Chlamydomonas reinhardtii Tryptophan synthase (CHLRE_03g161400v5)

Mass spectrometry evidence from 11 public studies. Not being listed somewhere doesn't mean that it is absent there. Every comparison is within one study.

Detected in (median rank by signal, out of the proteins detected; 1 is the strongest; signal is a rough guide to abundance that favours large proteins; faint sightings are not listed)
• cultured cells  no. 720 of 2700 (10 studies, middle half 640 to 970)

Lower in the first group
• very low CO2 (24 h) vs high CO2, in wild type — Chlamydomonas reinhardtii CC-4349 cells grown photoautotrophically — 1.9x (n=6)

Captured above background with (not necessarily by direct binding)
• uL5c-HA pull-down vs untagged control, both at 25 °C — anti-HA pull-downs of plastid ribosomes (uL5c-HA) from Chlamydomonas reinhardtii CC-1690 cells vs anti-HA pull-downs from Chlamydomonas reinhardtii CC-1690 cells without HA-tagged protein — quantified only in L5-HA 25C (n=3)